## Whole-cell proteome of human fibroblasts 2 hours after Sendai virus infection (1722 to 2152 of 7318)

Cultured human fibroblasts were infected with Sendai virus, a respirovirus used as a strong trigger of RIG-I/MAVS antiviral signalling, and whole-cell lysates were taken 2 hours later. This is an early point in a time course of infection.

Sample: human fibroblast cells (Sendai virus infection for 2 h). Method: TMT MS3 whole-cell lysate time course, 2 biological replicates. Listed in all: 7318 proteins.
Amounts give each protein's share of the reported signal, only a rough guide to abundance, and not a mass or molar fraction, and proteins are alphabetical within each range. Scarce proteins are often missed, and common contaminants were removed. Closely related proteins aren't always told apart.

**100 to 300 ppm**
Gene name	Name	Organism
AASDHPPT	L-aminoadipate-semialdehyde dehydrogenase-phosphopantetheinyl transferase	Homo sapiens
ACAD9	Complex I assembly factor ACAD9, mitochondrial	Homo sapiens
ACADM	Medium-chain specific acyl-CoA dehydrogenase, mitochondrial	Homo sapiens
ACOX1	Peroxisomal acyl-coenzyme A oxidase 1	Homo sapiens
ACTL6A	Actin-like protein 6A	Homo sapiens
ADGRE5	Adhesion G protein-coupled receptor E5	Homo sapiens
AGO4	Protein argonaute-4	Homo sapiens
AHCYL1	S-adenosylhomocysteine hydrolase-like protein 1	Homo sapiens
AHCYL2	Adenosylhomocysteinase 3	Homo sapiens
AIMP2	Aminoacyl tRNA synthase complex-interacting multifunctional protein 2	Homo sapiens
ALDH1A1	Aldehyde dehydrogenase 1A1	Homo sapiens
ANKRD17	Ankyrin repeat domain-containing protein 17	Homo sapiens
ANP32A	Acidic leucine-rich nuclear phosphoprotein 32 family member A	Homo sapiens
ANP32B	Acidic leucine-rich nuclear phosphoprotein 32 family member B	Homo sapiens
AP1M1	AP-1 complex subunit mu-1	Homo sapiens
APPL1	DCC-interacting protein 13-alpha	Homo sapiens
ARF1	ADP-ribosylation factor 1	Homo sapiens
ARHGAP24	Rho GTPase-activating protein 24	Homo sapiens
ARHGEF7	Rho guanine nucleotide exchange factor 7	Homo sapiens
ARMC8	Armadillo repeat-containing protein 8	Homo sapiens
ARPIN	Arpin	Homo sapiens
ARSB	Arylsulfatase B	Homo sapiens
ASAP1	Arf-GAP with SH3 domain, ANK repeat and PH domain-containing protein 1	Homo sapiens
ASL	Argininosuccinate lyase	Homo sapiens
ATM	Serine-protein kinase ATM	Homo sapiens
ATP2C1	Calcium-transporting ATPase type 2C member 1	Homo sapiens
ATP5PB	ATP synthase peripheral stalk subunit b, mitochondrial	Homo sapiens
BAX	Apoptosis regulator BAX	Homo sapiens
BAZ1A	Bromodomain adjacent to zinc finger domain protein 1A	Homo sapiens
BICD1	Protein bicaudal D homolog 1	Homo sapiens
BICD2	Protein bicaudal D homolog 2	Homo sapiens
BLMH	Bleomycin hydrolase	Homo sapiens
BOP1	Ribosome biogenesis protein BOP1	Homo sapiens
BPNT2	Golgi-resident adenosine 3',5'-bisphosphate 3'-phosphatase	Homo sapiens
BRD9	Bromodomain-containing protein 9	Homo sapiens
BRIX1	Ribosome biogenesis protein BRX1 homolog	Homo sapiens
BZW2	eIF5-mimic protein 1	Homo sapiens
CACNA2D1	Voltage-dependent calcium channel subunit alpha-2/delta-1	Homo sapiens
CAMSAP1	Calmodulin-regulated spectrin-associated protein 1	Homo sapiens
CAPG	Macrophage-capping protein	Homo sapiens
CARM1	Histone-arginine methyltransferase CARM1	Homo sapiens
CBR3	Carbonyl reductase [NADPH] 3	Homo sapiens
CBX3	Chromobox protein homolog 3	Homo sapiens
CBX8	Chromobox protein homolog 8	Homo sapiens
CC2D1A	Coiled-coil and C2 domain-containing protein 1A	Homo sapiens
CCDC50	Coiled-coil domain-containing protein 50	Homo sapiens
CDC16	Cell division cycle protein 16 homolog	Homo sapiens
CDC40	Pre-mRNA-processing factor 17	Homo sapiens
CDH13	Cadherin-13	Homo sapiens
CDH2	Cadherin-2	Homo sapiens
CDK1	Cyclin-dependent kinase 1	Homo sapiens
CDK2	Cyclin-dependent kinase 2	Homo sapiens
CDKN2AIP	CDKN2A-interacting protein	Homo sapiens
CELF1	CUGBP Elav-like family member 1	Homo sapiens
CFL2	Cofilin-2	Homo sapiens
CHD2	Chromodomain-helicase-DNA-binding protein 2	Homo sapiens
CKAP2L	Cytoskeleton-associated protein 2-like	Homo sapiens
CLPX	ATP-dependent clpX-like chaperone, mitochondrial	Homo sapiens
CLUH	Clustered mitochondria protein homolog	Homo sapiens
COG3	Conserved oligomeric Golgi complex subunit 3	Homo sapiens
COG5	Conserved oligomeric Golgi complex subunit 5	Homo sapiens
COG6	Conserved oligomeric Golgi complex subunit 6	Homo sapiens
COG7	Conserved oligomeric Golgi complex subunit 7	Homo sapiens
COL7A1	Collagen alpha-1(VII) chain	Homo sapiens
COPS6	COP9 signalosome complex subunit 6	Homo sapiens
COX4I1	Cytochrome c oxidase subunit 4 isoform 1, mitochondrial	Homo sapiens
COX5B	Cytochrome c oxidase subunit 5B, mitochondrial	Homo sapiens
CPOX	Oxygen-dependent coproporphyrinogen-III oxidase, mitochondrial	Homo sapiens
CPSF3	Cleavage and polyadenylation specificity factor subunit 3	Homo sapiens
CPT1A	Carnitine O-palmitoyltransferase 1, liver isoform	Homo sapiens
CRABP2	Cellular retinoic acid-binding protein 2	Homo sapiens
CRAT	Carnitine O-acetyltransferase	Homo sapiens
CRK	Adapter molecule crk	Homo sapiens
CRYZ	Quinone oxidoreductase	Homo sapiens
CSK	Tyrosine-protein kinase CSK	Homo sapiens
CSNK2A1	Casein kinase II subunit alpha	Homo sapiens
CSTF2T	Cleavage stimulation factor subunit 2 tau variant	Homo sapiens
CTBP2	C-terminal-binding protein 2	Homo sapiens
CWC15	Spliceosome-associated protein CWC15 homolog	Homo sapiens
CWC22	Pre-mRNA-splicing factor CWC22 homolog	Homo sapiens
CYP20A1	Cytochrome P450 20A1	Homo sapiens
CYP51A1	Lanosterol 14-alpha demethylase	Homo sapiens
DAG1	Dystroglycan 1	Homo sapiens
DCTN4	Dynactin subunit 4	Homo sapiens
DDAH2	Putative hydrolase DDAH2	Homo sapiens
DDOST	Dolichyl-diphosphooligosaccharide--protein glycosyltransferase 48 kDa subunit	Homo sapiens
DDT	D-dopachrome decarboxylase	Homo sapiens
DDX10	Probable ATP-dependent RNA helicase DDX10	Homo sapiens
DDX56	Probable ATP-dependent RNA helicase DDX56	Homo sapiens
DERA	Deoxyribose-phosphate aldolase	Homo sapiens
DFFA	DNA fragmentation factor subunit alpha	Homo sapiens
DGKA	Diacylglycerol kinase alpha	Homo sapiens
DHRS7	Dehydrogenase/reductase SDR family member 7	Homo sapiens
DIAPH2	Protein diaphanous homolog 2	Homo sapiens
DIP2B	Disco-interacting protein 2 homolog B	Homo sapiens
DNAAF5	Dynein axonemal assembly factor 5	Homo sapiens
DNAJB11	DnaJ homolog subfamily B member 11	Homo sapiens
DNAJB12	DnaJ homolog subfamily B member 12	Homo sapiens
DNAJB4	DnaJ homolog subfamily B member 4	Homo sapiens
DNAJC10	DnaJ homolog subfamily C member 10	Homo sapiens
DNAJC9	DnaJ homolog subfamily C member 9	Homo sapiens
DNM3	Dynamin-3	Homo sapiens
DPP4	Dipeptidyl peptidase 4	Homo sapiens
DRAP1	Dr1-associated corepressor	Homo sapiens
DRG1	Developmentally-regulated GTP-binding protein 1	Homo sapiens
DTX3L	E3 ubiquitin-protein ligase DTX3L	Homo sapiens
DTYMK	Thymidylate kinase	Homo sapiens
DUT	Deoxyuridine 5'-triphosphate nucleotidohydrolase, mitochondrial	Homo sapiens
DYNLL2	Dynein light chain 2, cytoplasmic	Homo sapiens
ECM1	Extracellular matrix protein 1	Homo sapiens
EDC3	Enhancer of mRNA-decapping protein 3	Homo sapiens
EDF1	Endothelial differentiation-related factor 1	Homo sapiens
EIF3K	Eukaryotic translation initiation factor 3 subunit K	Homo sapiens
ELOB	Elongin-B	Homo sapiens
EMC3	ER membrane protein complex subunit 3	Homo sapiens
EMD	Emerin	Homo sapiens
EMILIN1	EMILIN-1	Homo sapiens
EML1	Echinoderm microtubule-associated protein-like 1	Homo sapiens
EML2	Echinoderm microtubule-associated protein-like 2	Homo sapiens
EP400	E1A-binding protein p400	Homo sapiens
ERAP2	Endoplasmic reticulum aminopeptidase 2	Homo sapiens
ERCC3	General transcription and DNA repair factor IIH helicase/translocase subunit XPB	Homo sapiens
ERLEC1	Endoplasmic reticulum lectin 1	Homo sapiens
ESF1	ESF1 homolog	Homo sapiens
ETHE1	Persulfide dioxygenase ETHE1, mitochondrial	Homo sapiens
EXOC3	Exocyst complex component 3	Homo sapiens
EXOC6B	Exocyst complex component 6B	Homo sapiens
FAF1	FAS-associated factor 1	Homo sapiens
FAM3C	Protein FAM3C	Homo sapiens
FAM98A	Protein FAM98A	Homo sapiens
FBXL18	F-box/LRR-repeat protein 18	Homo sapiens
FECH	Ferrochelatase, mitochondrial	Homo sapiens
FKBP3	Peptidyl-prolyl cis-trans isomerase FKBP3	Homo sapiens
FKBP8	Peptidyl-prolyl cis-trans isomerase FKBP8	Homo sapiens
FLOT2	Flotillin-2	Homo sapiens
FLT1	Vascular endothelial growth factor receptor 1	Homo sapiens
FMN2	Formin-2	Homo sapiens
FMNL3	Formin-like protein 3	Homo sapiens
FNBP1	Formin-binding protein 1	Homo sapiens
GBA1	Lysosomal acid glucosylceramidase	Homo sapiens
GBP1	Guanylate-binding protein 1	Homo sapiens
GEMIN4	Gem-associated protein 4	Homo sapiens
GET3	ATPase GET3	Homo sapiens
GLT8D1	Glycosyltransferase 8 domain-containing protein 1	Homo sapiens
GLYR1	Cytokine-like nuclear factor N-PAC	Homo sapiens
GMDS	GDP-mannose 4,6 dehydratase	Homo sapiens
GNPDA1	Glucosamine-6-phosphate deaminase 1	Homo sapiens
GNPNAT1	Glucosamine 6-phosphate N-acetyltransferase	Homo sapiens
GOLM1	Golgi membrane protein 1	Homo sapiens
GOLPH3	Golgi phosphoprotein 3	Homo sapiens
GORASP2	Golgi reassembly-stacking protein 2	Homo sapiens
GPS1	COP9 signalosome complex subunit 1	Homo sapiens
GRSF1	G-rich sequence factor 1	Homo sapiens
GTPBP1	GTP-binding protein 1	Homo sapiens
GULP1	PTB domain-containing engulfment adapter protein 1	Homo sapiens
HECTD3	E3 ubiquitin-protein ligase HECTD3	Homo sapiens
HELLS	Lymphoid-specific helicase	Homo sapiens
HERC1	Probable E3 ubiquitin-protein ligase HERC1	Homo sapiens
HIP1R	Huntingtin-interacting protein 1-related protein	Homo sapiens
HLTF	Helicase-like transcription factor	Homo sapiens
HNRNPA0	Heterogeneous nuclear ribonucleoprotein A0	Homo sapiens
HNRNPLL	Heterogeneous nuclear ribonucleoprotein L-like	Homo sapiens
HSBP1	Heat shock factor-binding protein 1	Homo sapiens
HSD17B10	3-hydroxyacyl-CoA dehydrogenase type-2	Homo sapiens
HSD17B12	Very-long-chain 3-oxoacyl-CoA reductase	Homo sapiens
HSPE1	10 kDa heat shock protein, mitochondrial	Homo sapiens
IDH3A	Isocitrate dehydrogenase [NAD] subunit alpha, mitochondrial	Homo sapiens
IDH3B	Isocitrate dehydrogenase [NAD] subunit beta, mitochondrial	Homo sapiens
IGBP1	Immunoglobulin-binding protein 1	Homo sapiens
IKBKG	NF-kappa-B essential modulator	Homo sapiens
INTS1	Integrator complex subunit 1	Homo sapiens
INTS3	Integrator complex subunit 3	Homo sapiens
ITCH	E3 ubiquitin-protein ligase Itchy homolog	Homo sapiens
IVD	Isovaleryl-CoA dehydrogenase, mitochondrial	Homo sapiens
JAG1	Protein jagged-1	Homo sapiens
JPH2	Junctophilin-2	Homo sapiens
KANK1	KN motif and ankyrin repeat domain-containing protein 1	Homo sapiens
KIDINS220	Kinase D-interacting substrate of 220 kDa	Homo sapiens
KIFC1	Kinesin-like protein KIFC1	Homo sapiens
KLC2	Kinesin light chain 2	Homo sapiens
LARP4B	La-related protein 4B	Homo sapiens
LARP7	La-related protein 7	Homo sapiens
LEMD3	Inner nuclear membrane protein Man1	Homo sapiens
LGALS3	Galectin-3	Homo sapiens
LIMD1	LIM domain-containing protein 1	Homo sapiens
LIMS2	LIM and senescent cell antigen-like-containing domain protein 2	Homo sapiens
LPCAT2	Lysophosphatidylcholine acyltransferase 2	Homo sapiens
LRCH3	DISP complex protein LRCH3	Homo sapiens
LRRC40	Leucine-rich repeat-containing protein 40	Homo sapiens
LSG1	Large subunit GTPase 1 homolog	Homo sapiens
LSS	Lanosterol synthase	Homo sapiens
LUM	Lumican	Homo sapiens
MAP1S	Microtubule-associated protein 1S	Homo sapiens
MAP4K4	Mitogen-activated protein kinase kinase kinase kinase 4	Homo sapiens
MAPK3	Mitogen-activated protein kinase 3	Homo sapiens
MCM3AP	Germinal-center associated nuclear protein	Homo sapiens
MECP2	Methyl-CpG-binding protein 2	Homo sapiens
MEPCE	7SK snRNA methylphosphate capping enzyme	Homo sapiens
MESD	LRP chaperone MESD	Homo sapiens
MFGE8	Lactadherin	Homo sapiens
MIA2	Melanoma inhibitory activity protein 2	Homo sapiens
MICAL2	[F-actin]-monooxygenase MICAL2	Homo sapiens
MICU1	Calcium uptake protein 1, mitochondrial	Homo sapiens
MINK1	Misshapen-like kinase 1	Homo sapiens
MRPL44	Large ribosomal subunit protein mL44	Homo sapiens
MT-CO2	Cytochrome c oxidase subunit 2	Homo sapiens
MTHFD2	Bifunctional methylenetetrahydrofolate dehydrogenase/cyclohydrolase, mitochondrial	Homo sapiens
MYDGF	Myeloid-derived growth factor	Homo sapiens
N	Nucleoprotein	Sendai virus
NAA50	N-alpha-acetyltransferase 50	Homo sapiens
NAGK	N-acetyl-D-glucosamine kinase	Homo sapiens
NCBP1	Nuclear cap-binding protein subunit 1	Homo sapiens
NDUFA10	NADH dehydrogenase [ubiquinone] 1 alpha subcomplex subunit 10, mitochondrial	Homo sapiens
NECAP2	Adaptin ear-binding coat-associated protein 2	Homo sapiens
NEDD1	Protein NEDD1	Homo sapiens
NEDD4	E3 ubiquitin-protein ligase NEDD4	Homo sapiens
NEDD8	Ubiquitin-like protein NEDD8	Homo sapiens
NFATC4	Nuclear factor of activated T-cells, cytoplasmic 4	Homo sapiens
NFKB2	Nuclear factor NF-kappa-B p100 subunit	Homo sapiens
NHERF1	Na(+)/H(+) exchange regulatory cofactor NHE-RF1	Homo sapiens
NID2	Nidogen-2	Homo sapiens
NIFK	MKI67 FHA domain-interacting nucleolar phosphoprotein	Homo sapiens
NMD3	60S ribosomal export protein NMD3	Homo sapiens
NMT2	Glycylpeptide N-tetradecanoyltransferase 2	Homo sapiens
NOP14	Nucleolar protein 14	Homo sapiens
NOSIP	Nitric oxide synthase-interacting protein	Homo sapiens
NPC1	NPC intracellular cholesterol transporter 1	Homo sapiens
NT5DC1	5'-nucleotidase domain-containing protein 1	Homo sapiens
NUP54	Nucleoporin p54	Homo sapiens
NUP88	Nuclear pore complex protein Nup88	Homo sapiens
OAT	Ornithine aminotransferase, mitochondrial	Homo sapiens
OXCT1	Succinyl-CoA:3-ketoacid coenzyme A transferase 1, mitochondrial	Homo sapiens
OXR1	Oxidation resistance protein 1	Homo sapiens
P3H4	Endoplasmic reticulum protein SC65	Homo sapiens
PACS1	Phosphofurin acidic cluster sorting protein 1	Homo sapiens
PAIP1	Polyadenylate-binding protein-interacting protein 1	Homo sapiens
PBDC1	Protein PBDC1	Homo sapiens
PBK	Lymphokine-activated killer T-cell-originated protein kinase	Homo sapiens
PC	Pyruvate carboxylase, mitochondrial	Homo sapiens
PCMT1	Protein-L-isoaspartate(D-aspartate) O-methyltransferase	Homo sapiens
PCNP	PEST proteolytic signal-containing nuclear protein	Homo sapiens
PCOLCE	Procollagen C-endopeptidase enhancer 1	Homo sapiens
PDCD5	Programmed cell death protein 5	Homo sapiens
PDHB	Pyruvate dehydrogenase E1 component subunit beta, mitochondrial	Homo sapiens
PELP1	Proline-, glutamic acid- and leucine-rich protein 1	Homo sapiens
PEX14	Peroxisomal membrane protein PEX14	Homo sapiens
PFDN2	Prefoldin subunit 2	Homo sapiens
PGLS	6-phosphogluconolactonase	Homo sapiens
PHF2	Lysine-specific demethylase PHF2	Homo sapiens
PHPT1	14 kDa phosphohistidine phosphatase	Homo sapiens
PIK3C3	Phosphatidylinositol 3-kinase catalytic subunit type 3	Homo sapiens
PIP4K2B	Phosphatidylinositol 5-phosphate 4-kinase type-2 beta	Homo sapiens
PLPBP	Pyridoxal phosphate homeostasis protein	Homo sapiens
POLD1	DNA polymerase delta catalytic subunit	Homo sapiens
POLR1A	DNA-directed RNA polymerase I subunit RPA1	Homo sapiens
POLR2E	DNA-directed RNA polymerases I, II, and III subunit RPABC1	Homo sapiens
POM121	Nuclear envelope pore membrane protein POM 121	Homo sapiens
PPAT	Amidophosphoribosyltransferase	Homo sapiens
PPFIA1	Liprin-alpha-1	Homo sapiens
PPIF	Peptidyl-prolyl cis-trans isomerase F, mitochondrial	Homo sapiens
PPIG	Peptidyl-prolyl cis-trans isomerase G	Homo sapiens
PPIH	Peptidyl-prolyl cis-trans isomerase H	Homo sapiens
PPIL1	Peptidyl-prolyl cis-trans isomerase-like 1	Homo sapiens
PPIL4	Peptidyl-prolyl cis-trans isomerase-like 4	Homo sapiens
PPP1R10	Serine/threonine-protein phosphatase 1 regulatory subunit 10	Homo sapiens
PPP2CB	Serine/threonine-protein phosphatase 2A catalytic subunit beta isoform	Homo sapiens
PPP2R3A	Serine/threonine-protein phosphatase 2A regulatory subunit B'' subunit alpha	Homo sapiens
PPP4R2	Serine/threonine-protein phosphatase 4 regulatory subunit 2	Homo sapiens
PPP5C	Serine/threonine-protein phosphatase 5	Homo sapiens
PPP6C	Serine/threonine-protein phosphatase 6 catalytic subunit	Homo sapiens
PPWD1	Peptidylprolyl isomerase domain and WD repeat-containing protein 1	Homo sapiens
PRDX4	Peroxiredoxin-4	Homo sapiens
PREPL	Prolyl endopeptidase-like	Homo sapiens
PRKACB	cAMP-dependent protein kinase catalytic subunit beta	Homo sapiens
PRKAR1A	cAMP-dependent protein kinase type I-alpha regulatory subunit	Homo sapiens
PRKAR2B	cAMP-dependent protein kinase type II-beta regulatory subunit	Homo sapiens
PRMT5	Protein arginine N-methyltransferase 5	Homo sapiens
PRPF31	U4/U6 small nuclear ribonucleoprotein Prp31	Homo sapiens
PRRC1	Protein PRRC1	Homo sapiens
PSMA2	Proteasome subunit alpha type-2	Homo sapiens
PSMB6	Proteasome subunit beta type-6	Homo sapiens
PSMD14	26S proteasome non-ATPase regulatory subunit 14	Homo sapiens
PSMD8	26S proteasome non-ATPase regulatory subunit 8	Homo sapiens
PSME4	Proteasome activator complex subunit 4	Homo sapiens
PTBP1	Polypyrimidine tract-binding protein 1	Homo sapiens
PTBP3	Polypyrimidine tract-binding protein 3	Homo sapiens
PTPN1	Tyrosine-protein phosphatase non-receptor type 1	Homo sapiens
PUS7	Pseudouridylate synthase 7 homolog	Homo sapiens
PWP2	Periodic tryptophan protein 2 homolog	Homo sapiens
RAB14	Ras-related protein Rab-14	Homo sapiens
RAB1B	Ras-related protein Rab-1B	Homo sapiens
RAB2B	Ras-related protein Rab-2B	Homo sapiens
RABGGTA	Geranylgeranyl transferase type-2 subunit alpha	Homo sapiens
RAC1	Ras-related C3 botulinum toxin substrate 1	Homo sapiens
RASA3	Ras GTPase-activating protein 3	Homo sapiens
RASAL2	Ras GTPase-activating protein nGAP	Homo sapiens
RB1CC1	RB1-inducible coiled-coil protein 1	Homo sapiens
RBBP5	Retinoblastoma-binding protein 5	Homo sapiens
RBM12	RNA-binding protein 12	Homo sapiens
RBM12B	RNA-binding protein 12B	Homo sapiens
RBM15	RNA-binding protein 15	Homo sapiens
RBM17	Splicing factor 45	Homo sapiens
RBM3	RNA-binding protein 3	Homo sapiens
RBMS2	RNA-binding motif, single-stranded-interacting protein 2	Homo sapiens
RCN3	Reticulocalbin-3	Homo sapiens
RELA	Transcription factor p65	Homo sapiens
RELCH	RAB11-binding protein RELCH	Homo sapiens
RIC8A	Chaperone Ric-8A	Homo sapiens
RPL11	Large ribosomal subunit protein uL5	Homo sapiens
RPL22	Large ribosomal subunit protein eL22	Homo sapiens
RPL29	Large ribosomal subunit protein eL29	Homo sapiens
RPL36A	Large ribosomal subunit protein eL42	Homo sapiens
RPLP0	Large ribosomal subunit protein uL10	Homo sapiens
RPS18	Small ribosomal subunit protein uS13	Homo sapiens
RPS20	Small ribosomal subunit protein uS10	Homo sapiens
RPS28	Small ribosomal subunit protein eS28	Homo sapiens
RPS5	Small ribosomal subunit protein uS7	Homo sapiens
RPS6KA3	Ribosomal protein S6 kinase alpha-3	Homo sapiens
RPS7	Small ribosomal subunit protein eS7	Homo sapiens
RRAS	Ras-related protein R-Ras	Homo sapiens
RTRAF	RNA transcription, translation and transport factor protein	Homo sapiens
SAMHD1	Deoxynucleoside triphosphate triphosphohydrolase SAMHD1	Homo sapiens
SAMM50	Sorting and assembly machinery component 50 homolog	Homo sapiens
SAR1A	Small COPII coat GTPase SAR1A	Homo sapiens
SARM1	NAD(+) hydrolase SARM1	Homo sapiens
SBF1	Myotubularin-related protein 5	Homo sapiens
SCAF8	SR-related and CTD-associated factor 8	Homo sapiens
SDHB	Succinate dehydrogenase [ubiquinone] iron-sulfur subunit, mitochondrial	Homo sapiens
SEC13	Protein SEC13 homolog	Homo sapiens
SEC22B	Vesicle-trafficking protein SEC22b	Homo sapiens
SEH1L	Nucleoporin SEH1	Homo sapiens
SEL1L	Protein sel-1 homolog 1	Homo sapiens
SEMA3C	Semaphorin-3C	Homo sapiens
SERPINB9	Serpin B9	Homo sapiens
SERPINE2	Glia-derived nexin	Homo sapiens
SET	Protein SET	Homo sapiens
SH3GLB1	Endophilin-B1	Homo sapiens
SHC1	SHC-transforming protein 1	Homo sapiens
SIPA1L3	Signal-induced proliferation-associated 1-like protein 3	Homo sapiens
SKP1	S-phase kinase-associated protein 1	Homo sapiens
SLC25A5	ADP/ATP translocase 2	Homo sapiens
SLC4A2	Anion exchange protein 2	Homo sapiens
SMARCE1	SWI/SNF-related matrix-associated actin-dependent regulator of chromatin subfamily E member 1	Homo sapiens
SMC5	Structural maintenance of chromosomes protein 5	Homo sapiens
SMS	Spermine synthase	Homo sapiens
SNAP23	Synaptosomal-associated protein 23	Homo sapiens
SNRPB	Small nuclear ribonucleoprotein-associated proteins B and B'	Homo sapiens
SNRPD2	Small nuclear ribonucleoprotein Sm D2	Homo sapiens
SNTB1	Beta-1-syntrophin	Homo sapiens
SNX17	Sorting nexin-17	Homo sapiens
SORBS3	Vinexin	Homo sapiens
SPARC	SPARC	Homo sapiens
SPCS2	Signal peptidase complex subunit 2	Homo sapiens
SRCAP	Helicase SRCAP	Homo sapiens
SREK1	Splicing regulatory glutamine/lysine-rich protein 1	Homo sapiens
SRGAP2	SLIT-ROBO Rho GTPase-activating protein 2	Homo sapiens
SRSF11	Serine/arginine-rich splicing factor 11	Homo sapiens
SRSF9	Serine/arginine-rich splicing factor 9	Homo sapiens
STAG1	Cohesin subunit SA-1	Homo sapiens
STARD13	StAR-related lipid transfer protein 13	Homo sapiens
STAT6	Signal transducer and activator of transcription 6	Homo sapiens
STK39	STE20/SPS1-related proline-alanine-rich protein kinase	Homo sapiens
STT3B	Dolichyl-diphosphooligosaccharide--protein glycosyltransferase subunit STT3B	Homo sapiens
STUB1	E3 ubiquitin-protein ligase CHIP	Homo sapiens
STXBP1	Syntaxin-binding protein 1	Homo sapiens
SUCLA2	Succinate--CoA ligase [ADP-forming] subunit beta, mitochondrial	Homo sapiens
SUN1	SUN domain-containing protein 1	Homo sapiens
SYAP1	Synapse-associated protein 1	Homo sapiens
SYNC	Syncoilin	Homo sapiens
TASOR	Protein TASOR	Homo sapiens
TBC1D2B	TBC1 domain family member 2B	Homo sapiens
TBC1D4	TBC1 domain family member 4	Homo sapiens
TBCD	Tubulin-specific chaperone D	Homo sapiens
TBL2	Transducin beta-like protein 2	Homo sapiens
TCEA1	Transcription elongation factor A protein 1	Homo sapiens
TCEAL4	Transcription elongation factor A protein-like 4	Homo sapiens
TECR	Very-long-chain enoyl-CoA reductase	Homo sapiens
THOC1	THO complex subunit 1	Homo sapiens
THOC5	THO complex subunit 5	Homo sapiens
TLE4	Transducin-like enhancer protein 4	Homo sapiens
TM9SF4	Transmembrane 9 superfamily member 4	Homo sapiens
TNPO3	Transportin-3	Homo sapiens
TOMM40	Mitochondrial import receptor subunit TOM40 homolog	Homo sapiens
TRAPPC8	Trafficking protein particle complex subunit 8	Homo sapiens
TRIM3	Tripartite motif-containing protein 3	Homo sapiens
TRIP13	Pachytene checkpoint protein 2 homolog	Homo sapiens
TRIP6	Thyroid receptor-interacting protein 6	Homo sapiens
TSG101	Tumor susceptibility gene 101 protein	Homo sapiens
TSPYL5	Testis-specific Y-encoded-like protein 5	Homo sapiens
TTC28	Tetratricopeptide repeat protein 28	Homo sapiens
TUBA4A	Tubulin alpha-4A chain	Homo sapiens
TUBB2A	Tubulin beta-2A chain	Homo sapiens
TUBGCP3	Gamma-tubulin complex component 3	Homo sapiens
TUT7	Terminal uridylyltransferase 7	Homo sapiens
TXNIP	Thioredoxin-interacting protein	Homo sapiens
UAP1L1	UDP-N-acetylhexosamine pyrophosphorylase-like protein 1	Homo sapiens
UBASH3B	Ubiquitin-associated and SH3 domain-containing protein B	Homo sapiens
UBE2I	SUMO-conjugating enzyme UBC9	Homo sapiens
UBE2M	NEDD8-conjugating enzyme Ubc12	Homo sapiens
UBE2O	(E3-independent) E2 ubiquitin-conjugating enzyme	Homo sapiens
UBE2Z	Ubiquitin-conjugating enzyme E2 Z	Homo sapiens
UBFD1	Ubiquitin domain-containing protein UBFD1	Homo sapiens
UBR1	E3 ubiquitin-protein ligase UBR1	Homo sapiens
UBR2	E3 ubiquitin-protein ligase UBR2	Homo sapiens
UCHL5	Ubiquitin carboxyl-terminal hydrolase isozyme L5	Homo sapiens
UROD	Uroporphyrinogen decarboxylase	Homo sapiens
USP39	Ubiquitin carboxyl-terminal hydrolase 39	Homo sapiens
USP4	Ubiquitin carboxyl-terminal hydrolase 4	Homo sapiens
USP8	Ubiquitin carboxyl-terminal hydrolase 8	Homo sapiens
UTP4	U3 small nucleolar RNA-associated protein 4 homolog	Homo sapiens
VPS18	Vacuolar protein sorting-associated protein 18 homolog	Homo sapiens
VPS26A	Vacuolar protein sorting-associated protein 26A	Homo sapiens
VPS33A	Vacuolar protein sorting-associated protein 33A	Homo sapiens
VPS45	Vacuolar protein sorting-associated protein 45	Homo sapiens
WASH2P	WAS protein family homolog 2	Homo sapiens
WDR43	WD repeat-containing protein 43	Homo sapiens
WNK1	Serine/threonine-protein kinase WNK1	Homo sapiens
WWC2	Protein WWC2	Homo sapiens
XAB2	Pre-mRNA-splicing factor SYF1	Homo sapiens
XPO7	Exportin-7	Homo sapiens
XRCC1	DNA repair protein XRCC1	Homo sapiens
YKT6	Synaptobrevin homolog YKT6	Homo sapiens
ZC2HC1A	Zinc finger C2HC domain-containing protein 1A	Homo sapiens
ZC3H15	Zinc finger CCCH domain-containing protein 15	Homo sapiens
ZC3H4	Zinc finger CCCH domain-containing protein 4	Homo sapiens
ZC3H7A	Zinc finger CCCH domain-containing protein 7A	Homo sapiens
ZC3H7B	Zinc finger CCCH domain-containing protein 7B	Homo sapiens
ZEB2	Zinc finger E-box-binding homeobox 2	Homo sapiens
ZMPSTE24	CAAX prenyl protease 1 homolog	Homo sapiens
ZPR1	Zinc finger protein ZPR1	Homo sapiens
ZZEF1	Zinc finger ZZ-type and EF-hand domain-containing protein 1	Homo sapiens